# Escherichia coli alaA Glutamate-pyruvate aminotransferase AlaA

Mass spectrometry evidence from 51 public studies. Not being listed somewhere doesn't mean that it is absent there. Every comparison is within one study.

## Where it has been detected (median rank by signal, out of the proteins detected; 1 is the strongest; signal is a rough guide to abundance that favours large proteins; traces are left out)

- cultured cells (Escherichia coli with Escherichia virus T7) — rank 730 of 2700 (1 study)
- cultured cells (Escherichia coli with Eggerthella lenta) — rank 750 of 1300 (1 study)
- cultured cells (Escherichia coli with Escherichia phage hildybeyeler) — rank 1000 of 2400 (1 study)
- biofilm — rank 1100 of 2400 (1 study)
- cultured cells — rank 1000 of 1900 (44 studies, middle half 780 to 1100)
- cultured cells (Escherichia coli with Piromyces finnis) — rank 1000 of 1600 (1 study)
- SNU-C5 cells (Homo sapiens with Escherichia coli) — rank 6200 of 9100 (1 study)

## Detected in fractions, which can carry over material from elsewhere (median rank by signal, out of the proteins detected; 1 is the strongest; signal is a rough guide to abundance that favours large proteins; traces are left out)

- cultured cells, membrane vesicles, gradient fraction 8 — rank 210 of 2000 (1 study)
- cultured cells, membrane vesicles — rank 190 of 1500 (1 study)
- cultured cells, membrane vesicles, gradient fraction 10 — rank 200 of 1100 (1 study)
- cultured cells, membrane vesicles, gradient fraction 7 — rank 300 of 2000 (1 study)
- cultured cells, membrane vesicles, gradient fraction 11 — rank 320 of 1900 (1 study)
- cultured cells, membranes — rank 370 of 2000 (1 study)
- cultured cells, insoluble fraction — rank 280 of 1100 (1 study)
- cultured cells, membrane vesicles, gradient fraction 6 — rank 400 of 2000 (1 study)
- cultured cells, protein aggregates — rank 440 of 2400 (1 study)
- cultured cells, membrane vesicles, gradient fraction 5 — rank 500 of 2000 (1 study)
- cultured cells, membrane vesicles, gradient fraction 4 — rank 530 of 2000 (1 study)

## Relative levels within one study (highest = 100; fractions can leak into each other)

- fractions of cultured cells: membrane vesicles, gradient fraction 8 100, membrane vesicles 96, membrane vesicles, gradient fraction 7 74, membrane vesicles, gradient fraction 10 73, down to membrane vesicles, gradient fraction 3 44

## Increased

- Escherichia coli K-12 cells growing in LB; 90 min outgrowth vs stationary phase (0 min): 1.9-fold (n=2)
- Escherichia coli K-12 MG1655 cells grown in Gutnick minimal medium and nitrogen-starved for 24 h; hfq deletion vs wild type: 1.7-fold (n=3)
- Escherichia coli ATCC 25922 grown to early stationary phase in Mueller-Hinton broth; nitroxoline-resistant mutant M7 vs wild type: 1.9-fold (n=4)
- Escherichia coli BW25113 cells grown in M9 minimal medium; glucose plus casamino acids vs glucose only, wild type: 2-fold (n=3)
- Escherichia coli BW25113 cells grown in M9 minimal medium; glucose plus casamino acids vs glucose only, argR deletion: 1.8-fold (n=3)
- Escherichia coli cells grown in M9 minimal medium; glucose plus casamino acids vs glucose only, strain LY177: 1.7-fold (n=3)
- Escherichia coli BW25113 cells grown in Mueller Hinton broth, exponential phase; tolC ybjP double deletion vs wild type, exponential phase: 2.9-fold (n=3)
- Escherichia coli BW25113 cells grown in Mueller Hinton broth, stationary phase; tolC ybjP double deletion vs wild type, stationary phase: 1.7-fold (n=3)
- human SNU-C5 colorectal cancer cells; EPEC-0 infection (2 h) vs uninfected: 7.4-fold (n=2)
- human SNU-C5 colorectal cancer cells; EPEC-1 infection (2 h) vs uninfected: 36-fold (n=2)
- human SNU-C5 colorectal cancer cells; EPEC-2 infection (2 h) vs uninfected: 29-fold (n=2)
- human SNU-C5 colorectal cancer cells; EPEC-1 TirAA infection (2 h) vs uninfected: 45-fold (n=2)

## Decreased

- Escherichia coli K-12 cells; editing-deficient IleRS vs wild-type IleRS, both with clpB deletion and valine added: 3.7-fold (n=4)
- Escherichia coli K-12 cells; editing-deficient IleRS vs wild-type IleRS, both with clpB deletion and norvaline added: 2.1-fold (n=4)
- Escherichia coli K-12 cells; valine added vs no addition, editing-deficient IleRS with clpB deletion: 4.7-fold (n=4)
- Escherichia coli K-12 cells; norvaline added vs no addition, editing-deficient IleRS with clpB deletion: 2.5-fold (n=4); this study has 2 more such comparisons
- Escherichia coli W3110 Δrha cells carrying a rhamnose-inducible expression vector, grown in LB; periplasmic hGH production (PhoA signal peptide) vs empty vector: quantified only in empty vector (n=3)
- Escherichia coli clinical strain MS14384 cells; human serum vs RPMI medium, 2 h: 1.5-fold (n=6)
- uropathogenic Escherichia coli CFT073 cells grown in MOPS glucose minimal medium; aerobic vs anaerobic growth, wild type: 1.8-fold (n=3)
- Escherichia coli MG1655 cultures grown to mid-log phase; relA spoT double mutant vs wild type: 2.1-fold (n=3)
- Escherichia coli K-12 MG1655 cells grown in Gutnick minimal medium and nitrogen-starved for 24 h; sdsR deletion vs wild type: 1.5-fold (n=3)